Title: Human HCCLM3 hepatocellular carcinoma cells treated with TGF-beta1 versus untreated (1 to 213 of 853)

HCCLM3 hepatocellular carcinoma cells were exposed to TGF-beta1 at 10 ng/mL for 48 hours and compared with untreated cells, with whole-cell lysates measured by label-free data-independent acquisition. TGF-beta1 is a cytokine that signals through SMAD transcription factors and is a standard trigger of epithelial-to-mesenchymal transition, in which cells lose epithelial junctions and gain migratory, matrix-producing traits.

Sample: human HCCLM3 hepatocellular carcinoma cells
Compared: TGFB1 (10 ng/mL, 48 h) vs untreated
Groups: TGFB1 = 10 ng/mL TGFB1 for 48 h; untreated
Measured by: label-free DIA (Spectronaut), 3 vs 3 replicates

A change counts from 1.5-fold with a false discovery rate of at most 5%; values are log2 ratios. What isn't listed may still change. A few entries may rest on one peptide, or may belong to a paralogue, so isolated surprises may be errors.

Of 6184 proteins tested, 460 were higher and 393 lower in “TGFB1” than in “untreated”.

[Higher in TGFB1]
TNC Tenascin: +4.4, 3/3 agree, q=0.003
NMES1 Normal mucosa of esophagus-specific gene 1 protein: +4.0, 3/3 agree, q=4e-05
SERPINE1 Plasminogen activator inhibitor 1: +4.0, 3/3 agree, q=9e-07
TGFBI Transforming growth factor-beta-induced protein ig-h3: +3.9, 3/3 agree, q=5e-05
OGDHL 2-oxoglutarate dehydrogenase-like, mitochondrial: +3.8, 3/3 agree, q=0.0002
ZNF185 Zinc finger protein 185: +3.7, 3/3 agree, q=0.0008
PLAUR Urokinase plasminogen activator surface receptor: +3.2, 3/3 agree, q=0.001
PODXL Podocalyxin: +3.1, 3/3 agree, q=0.0003
LTBP3 Latent-transforming growth factor beta-binding protein 3: +3.0, 3/3 agree, q=0.0002
LRP6 Low-density lipoprotein receptor-related protein 6: +3.0, 3/3 agree, q=0.01
GPC6 Glypican-6: +2.7, 3/3 agree, q=0.0003
ABAT 4-aminobutyrate aminotransferase, mitochondrial: +2.7, 3/3 agree, q=0.0008
PDLIM3 PDZ and LIM domain protein 3: +2.6, 3/3 agree, q=0.02
TMSB10 Thymosin beta-10: +2.6, 3/3 agree, q=0.002
RNF128 E3 ubiquitin-protein ligase RNF128: +2.5, 3/3 agree, q=0.0006
THBS1 Thrombospondin-1: +2.5, 3/3 agree, q=2e-05
FTH1 Ferritin heavy chain: +2.5, 3/3 agree, q=0.0009
APBB2 Amyloid beta precursor protein binding family B member 2: +2.5, 3/3 agree, q=0.01
CIAO3 Cytosolic iron-sulfur assembly component 3: +2.4, 3/3 agree, q=0.009
ANGPTL2 Angiopoietin-related protein 2: +2.4, 3/3 agree, q=0.01
PALM2AKAP2 PALM2-AKAP2 fusion protein: +2.4, 3/3 agree, q=0.02
ZFP36L1 mRNA decay activator protein ZFP36L1: +2.3, 3/3 agree, q=0.0009
H2AC11/H2AC7/H2AC20/… Histone H2A type 1: +2.3, 3/3 agree, q=0.003
HLA-E HLA class I histocompatibility antigen, alpha chain E: +2.3, 3/3 agree, q=0.03
VPS13D Intermembrane lipid transfer protein VPS13D: +2.2, 3/3 agree, q=0.01
GSTT2/GSTT2B Glutathione S-transferase theta-2: +2.2, 3/3 agree, q=0.0002
DDHD1 Phospholipase DDHD1: +2.2, 3/3 agree, q=0.03
TNFAIP8 Tumor necrosis factor alpha-induced protein 8: +2.1, 3/3 agree, q=0.003
MFGE8 Lactadherin: +2.0, 3/3 agree, q=5e-05
PCNP PEST proteolytic signal-containing nuclear protein: +2.0, 3/3 agree, q=0.003
RPL38 Large ribosomal subunit protein eL38: +2.0, 3/3 agree, q=4e-05
STK38L Serine/threonine-protein kinase 38-like: +1.9, 3/3 agree, q=5e-05
ANPEP Aminopeptidase N: +1.9, 3/3 agree, q=2e-05
AHNAK2 Protein AHNAK2: +1.8, 3/3 agree, q=4e-05
GRB10 Growth factor receptor-bound protein 10: +1.8, 3/3 agree, q=5e-05
COL6A3 Collagen alpha-3(VI) chain: +1.8, 3/3 agree, q=0.04
MEF2D Myocyte-specific enhancer factor 2D: +1.8, 3/3 agree, q=0.0008
TMSB4X Thymosin beta-4: +1.8, 3/3 agree, q=0.004
DSC2 Desmocollin-2: +1.8, 3/3 agree, q=0.002
DPYSL3 Dihydropyrimidinase-related protein 3: +1.8, 3/3 agree, q=4e-05
MNT Max-binding protein MNT: +1.8, 3/3 agree, q=0.01
P4HA2 Prolyl 4-hydroxylase subunit alpha-2: +1.8, 3/3 agree, q=2e-05
SLC2A1 Solute carrier family 2, facilitated glucose transporter member 1: +1.8, 3/3 agree, q=4e-05
NAV2 Neuron navigator 2: +1.8, 3/3 agree, q=0.02
LARP6 La-related protein 6: +1.7, 3/3 agree, q=0.004
STAT2 Signal transducer and activator of transcription 2: +1.7, 3/3 agree, q=0.0001
CTSS Cathepsin S: +1.7, 3/3 agree, q=6e-05
CHN1 N-chimaerin: +1.7, 3/3 agree, q=5e-05
PLA2G4C Cytosolic phospholipase A2 gamma: +1.7, 3/3 agree, q=0.0002
APAF1 Apoptotic protease-activating factor 1: +1.7, 3/3 agree, q=0.02
GRN Progranulin: +1.7, 3/3 agree, q=0.0002
PLOD2 Procollagen-lysine,2-oxoglutarate 5-dioxygenase 2: +1.7, 3/3 agree, q=4e-05
IL1B Interleukin-1 beta: +1.7, 3/3 agree, q=8e-05
PGM2L1 Glucose 1,6-bisphosphate synthase: +1.7, 3/3 agree, q=0.0005
TYMP Thymidine phosphorylase: +1.7, 3/3 agree, q=0.03
WIPI1 WD repeat domain phosphoinositide-interacting protein 1: +1.7, 3/3 agree, q=0.003
HELZ2 3'-5' exoribonuclease HELZ2: +1.7, 3/3 agree, q=0.009
ADCY7 Adenylate cyclase type 7: +1.6, 3/3 agree, q=0.007
HSPG2 Basement membrane-specific heparan sulfate proteoglycan core protein: +1.6, 3/3 agree, q=0.0001
TMCO3 Transmembrane and coiled-coil domain-containing protein 3: +1.6, 3/3 agree, q=0.02
FBLIM1 Filamin-binding LIM protein 1: +1.6, 3/3 agree, q=5e-05
MAPK1IP1L MAPK-interacting and spindle-stabilizing protein-like: +1.6, 3/3 agree, q=4e-05
ITGA5 Integrin alpha-5: +1.6, 3/3 agree, q=5e-05
AMIGO2 Amphoterin-induced protein 2: +1.6, 3/3 agree, q=0.005
MANBA Beta-mannosidase: +1.6, 3/3 agree, q=0.0008
DAPK3 Death-associated protein kinase 3: +1.5, 3/3 agree, q=0.001
SOD2 Superoxide dismutase [Mn], mitochondrial: +1.5, 3/3 agree, q=0.0002
STON2 Stonin-2: +1.5, 3/3 agree, q=0.0005

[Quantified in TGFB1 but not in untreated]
COL3A1 Collagen alpha-1(III) chain: 3/3 replicates
DCN Decorin: 3/3 replicates
TAGLN Transgelin: 3/3 replicates
JPT2 Jupiter microtubule associated homolog 2: 3/3 replicates
COL1A1 Collagen alpha-1(I) chain: 3/3 replicates
BHLHE40 Class E basic helix-loop-helix protein 40: 3/3 replicates
RRAD GTP-binding protein RAD: 3/3 replicates
PFKFB4 6-phosphofructo-2-kinase/fructose-2,6-bisphosphatase 4: 3/3 replicates
GLIPR2 Golgi-associated plant pathogenesis-related protein 1: 3/3 replicates
SUFU Suppressor of fused homolog: 3/3 replicates
CHST3 Carbohydrate sulfotransferase 3: 3/3 replicates
SSBP3 Single-stranded DNA-binding protein 3: 3/3 replicates
COL7A1 Collagen alpha-1(VII) chain: 3/3 replicates
PLEKHG2 Pleckstrin homology domain-containing family G member 2: 3/3 replicates
TAB2 TGF-beta-activated kinase 1 and MAP3K7-binding protein 2: 3/3 replicates
CTHRC1 Collagen triple helix repeat-containing protein 1: 3/3 replicates
TINAGL1 Tubulointerstitial nephritis antigen-like: 3/3 replicates
PLEKHA1 Pleckstrin homology domain-containing family A member 1: 3/3 replicates
TEP1 Telomerase protein component 1: 3/3 replicates
VASN Vasorin: 3/3 replicates
SNRNP27 U4/U6.U5 small nuclear ribonucleoprotein 27 kDa protein: 3/3 replicates
DUOX2 Dual oxidase 2: 3/3 replicates
CCN1 CCN family member 1: 3/3 replicates
ADGRG1 Adhesion G-protein coupled receptor G1: 3/3 replicates
MYL9 Myosin regulatory light polypeptide 9: 3/3 replicates
SELENOM Selenoprotein M: 3/3 replicates
DVL3 Segment polarity protein dishevelled homolog DVL-3: 3/3 replicates
FILIP1L Filamin A-interacting protein 1-like: 3/3 replicates
TNRC6B Trinucleotide repeat-containing gene 6B protein: 3/3 replicates
FADS3 Fatty acid desaturase 3: 3/3 replicates
ANKRD50 Ankyrin repeat domain-containing protein 50: 3/3 replicates
KSR1 Kinase suppressor of Ras 1: 3/3 replicates
BIRC7 Baculoviral IAP repeat-containing protein 7: 3/3 replicates
TFE3 Transcription factor E3: 3/3 replicates

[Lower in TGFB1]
PHACTR4 Phosphatase and actin regulator 4: -4.4, 3/3 agree, q=0.01
RAB38 Ras-related protein Rab-38: -4.2, 3/3 agree, q=0.002
AURKA Aurora kinase A: -4.1, 3/3 agree, q=0.0001
RFX7 DNA-binding protein RFX7: -4.1, 2/2 agree, q=0.0002
LRRC41 Leucine-rich repeat-containing protein 41: -3.8, 3/3 agree, q=0.0005
MUC5AC Mucin-5AC: -3.6, 2/2 agree, q=0.01
PLAAT3 Phospholipase A and acyltransferase 3: -3.4, 2/2 agree, q=0.0003
SLC38A1 Sodium-coupled neutral amino acid symporter 1: -3.1, 2/2 agree, q=0.0009
ARL6IP1 ADP-ribosylation factor-like protein 6-interacting protein 1: -2.6, 3/3 agree, q=0.03
TONSL Tonsoku-like protein: -2.4, 3/3 agree, q=0.02
IRAG2 Inositol 1,4,5-triphosphate receptor associated 2: -2.4, 3/3 agree, q=0.02
LCN2 Neutrophil gelatinase-associated lipocalin: -2.4, 3/3 agree, q=0.0002
SCAF1 Splicing factor, arginine/serine-rich 19: -2.4, 3/3 agree, q=0.02
GRK5 G protein-coupled receptor kinase 5: -2.3, 3/3 agree, q=0.02
TIMP1 Metalloproteinase inhibitor 1: -2.3, 3/3 agree, q=0.008
ABCG2 Broad substrate specificity ATP-binding cassette transporter ABCG2: -2.2, 3/3 agree, q=6e-05
VLDLR Very low-density lipoprotein receptor: -2.2, 3/3 agree, q=0.02
WIZ Protein Wiz: -2.2, 2/2 agree, q=0.01
SCD Stearoyl-CoA desaturase: -2.2, 3/3 agree, q=0.01
ECT2 Protein ECT2: -2.2, 3/3 agree, q=0.04
GMNN Geminin: -2.1, 2/2 agree, q=0.05
AURKB Aurora kinase B: -2.1, 3/3 agree, q=0.0002
VSIG1 V-set and immunoglobulin domain-containing protein 1: -2.0, 3/3 agree, q=0.003
ORC6 Origin recognition complex subunit 6: -2.0, 3/3 agree, q=0.001
CDH17 Cadherin-17: -2.0, 3/3 agree, q=4e-05
LSM14B Protein LSM14 homolog B: -1.9, 3/3 agree, q=0.01
RBM27 RNA-binding protein 27: -1.9, 3/3 agree, q=0.004
LUM Lumican: -1.9, 3/3 agree, q=0.0003
CGN Cingulin: -1.8, 3/3 agree, q=0.002
TACC3 Transforming acidic coiled-coil-containing protein 3: -1.8, 3/3 agree, q=0.0003
CORO1A Coronin-1A: -1.8, 2/2 agree, q=0.01
KIF2C Kinesin-like protein KIF2C: -1.8, 3/3 agree, q=0.006
GSTM4 Glutathione S-transferase Mu 4: -1.8, 3/3 agree, q=0.005
DDC Aromatic-L-amino-acid decarboxylase: -1.7, 2/2 agree, q=0.004
COQ8A Atypical kinase COQ8A, mitochondrial: -1.7, 3/3 agree, q=0.02
ENDOG Endonuclease G, mitochondrial: -1.7, 2/2 agree, q=0.02
TIMELESS Protein timeless homolog: -1.7, 2/2 agree, q=0.007
LRP8 Low-density lipoprotein receptor-related protein 8: -1.7, 3/3 agree, q=0.0004
CA12 Carbonic anhydrase 12: -1.7, 3/3 agree, q=6e-05
AGFG2 Arf-GAP domain and FG repeat-containing protein 2: -1.7, 3/3 agree, q=0.001
PM20D2 Xaa-Arg dipeptidase: -1.7, 2/2 agree, q=0.01
RNF141 RING finger protein 141: -1.6, 3/3 agree, q=0.0009
DUS1L tRNA-dihydrouridine(16/17) synthase [NAD(P)(+)]-like: -1.6, 3/3 agree, q=0.0004
C2orf69 Mitochondrial protein C2orf69: -1.6, 3/3 agree, q=0.02
LRRC20 Leucine-rich repeat-containing protein 20: -1.6, 2/2 agree, q=0.01
SURF2 Surfeit locus protein 2: -1.6, 2/2 agree, q=0.04
CSF1 Macrophage colony-stimulating factor 1: -1.6, 3/3 agree, q=0.002
FIRRM FIGNL1-interacting regulator of recombination and mitosis: -1.6, 3/3 agree, q=0.01
TYMS Thymidylate synthase: -1.6, 3/3 agree, q=4e-05
TCEA1 Transcription elongation factor A protein 1: -1.5, 3/3 agree, q=0.001
TUSC2 Tumor suppressor candidate 2: -1.5, 2/2 agree, q=0.03
SEC61B Protein transport protein Sec61 subunit beta: -1.5, 3/3 agree, q=0.001
DHFR Dihydrofolate reductase: -1.5, 3/3 agree, q=0.0001
CENPF Centromere protein F: -1.5, 3/3 agree, q=0.002
TBCC Tubulin-specific chaperone C: -1.5, 3/3 agree, q=0.0006
MTERF3 Transcription termination factor 3, mitochondrial: -1.5, 3/3 agree, q=0.04
RBMX2 RNA-binding motif protein, X-linked 2: -1.4, 3/3 agree, q=0.001
SLC7A1 High affinity cationic amino acid transporter 1: -1.4, 3/3 agree, q=0.006
ADH1C Alcohol dehydrogenase 1C: -1.4, 3/3 agree, q=5e-05
ESPL1 Separin: -1.4, 3/3 agree, q=0.01
GCFC2 Intron Large complex component GCFC2: -1.4, 3/3 agree, q=0.001
ITPK1 Inositol-tetrakisphosphate 1-kinase: -1.3, 3/3 agree, q=0.002
MAN1A1 Mannosyl-oligosaccharide 1,2-alpha-mannosidase IA: -1.3, 3/3 agree, q=0.004
RDH10 Retinol dehydrogenase 10: -1.3, 3/3 agree, q=0.0001
FMO5 Flavin-containing monooxygenase 5: -1.3, 3/3 agree, q=0.02
NR0B1 Nuclear receptor subfamily 0 group B member 1: -1.3, 3/3 agree, q=0.001
TIAL1 Nucleolysin TIAR: -1.3, 3/3 agree, q=0.03
ATAD2 ATPase family AAA domain-containing protein 2: -1.3, 3/3 agree, q=0.008

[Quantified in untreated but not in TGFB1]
SGPP1 Sphingosine-1-phosphate phosphatase 1: 3/3 replicates
SASH1 SAM and SH3 domain-containing protein 1: 3/3 replicates
CCL20 C-C motif chemokine 20: 3/3 replicates
CCNL2 Cyclin-L2: 3/3 replicates
UBE2T Ubiquitin-conjugating enzyme E2 T: 3/3 replicates
CDH1 Cadherin-1: 3/3 replicates
SESTD1 SEC14 domain and spectrin repeat-containing protein 1: 3/3 replicates
TRMT13 tRNA:m(4)X modification enzyme TRM13 homolog: 3/3 replicates
PDCD2 Programmed cell death protein 2: 3/3 replicates
RIOX2 Ribosomal oxygenase 2: 3/3 replicates
UGCG Ceramide glucosyltransferase: 3/3 replicates
CDCA8 Borealin: 3/3 replicates
PDSS1 All trans-polyprenyl-diphosphate synthase PDSS1: 3/3 replicates
RPP38 Ribonuclease P protein subunit p38: 3/3 replicates
DLGAP5 Disks large-associated protein 5: 3/3 replicates
FCF1 rRNA-processing protein FCF1 homolog: 3/3 replicates
EREG Proepiregulin: 3/3 replicates
FAM89A Protein FAM89A: 3/3 replicates
TP53 Cellular tumor antigen p53: 3/3 replicates
SLC5A3 Sodium/myo-inositol cotransporter: 3/3 replicates
C9orf40 Uncharacterized protein C9orf40: 3/3 replicates
FANCD2 Fanconi anemia group D2 protein: 3/3 replicates
NSMCE1 Non-structural maintenance of chromosomes element 1 homolog: 3/3 replicates
SMAP2 Stromal membrane-associated protein 2: 3/3 replicates
GCNT3 Beta-1,3-galactosyl-O-glycosyl-glycoprotein beta-1,6-N-acetylglucosaminyltransferase 3: 3/3 replicates
ZNHIT6 Box C/D snoRNA protein 1: 3/3 replicates
CHEK1 Serine/threonine-protein kinase Chk1: 3/3 replicates
SLC29A1 Equilibrative nucleoside transporter 1: 3/3 replicates
FAM111B Serine protease FAM111B: 3/3 replicates
CTDSPL CTD small phosphatase-like protein: 3/3 replicates
HJURP Holliday junction recognition protein: 3/3 replicates
ABCB1 ATP-dependent translocase ABCB1: 3/3 replicates
NMRAL1 NmrA-like family domain-containing protein 1: 3/3 replicates
PRPF18 Pre-mRNA-splicing factor 18: 3/3 replicates
DNAJC21 DnaJ homolog subfamily C member 21: 3/3 replicates
BBLN Bublin coiled-coil protein: 3/3 replicates
TNFRSF10A Tumor necrosis factor receptor superfamily member 10A: 3/3 replicates
SKA1 SKA complex subunit 1: 3/3 replicates
ZWINT Outer kinetochore KNL1 complex subunit ZWINT: 3/3 replicates
LTO1 Protein LTO1 homolog: 3/3 replicates
PMS1 PMS1 protein homolog 1: 3/3 replicates
BLOC1S5 Biogenesis of lysosome-related organelles complex 1 subunit 5: 3/3 replicates
ZFP36L2 mRNA decay activator protein ZFP36L2: 3/3 replicates

Well-known TGF-beta targets rise, including SERPINE1 (PAI-1), TGFBI, tenascin C, THBS1 and LTBP3, and collagens I and III, decorin and transgelin are detected only after treatment. E-cadherin (CDH1) is detected only in untreated cells while N-cadherin (CDH2) rises modestly, the cadherin switch typical of this transition. Mitotic and replication proteins such as AURKA, AURKB, GMNN and ORC6 fall, consistent with slower proliferation under TGF-beta1.